== DG 14:0_18:3 ==

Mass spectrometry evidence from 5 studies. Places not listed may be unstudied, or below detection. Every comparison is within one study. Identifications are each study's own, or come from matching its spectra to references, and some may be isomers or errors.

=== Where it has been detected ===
- liver (Mus musculus) | 2 studies
- bone (Homo sapiens) | 1 study
- white adipose tissue (Myotis lucifugus) | 1 study

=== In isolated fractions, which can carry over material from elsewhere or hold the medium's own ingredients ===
- SH-SY5Y cells, endolysosomes (Homo sapiens) | 1 study

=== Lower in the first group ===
- liver of adult male mice; chronic 10% CCl4 vs olive oil control: 1.7-fold (n=6)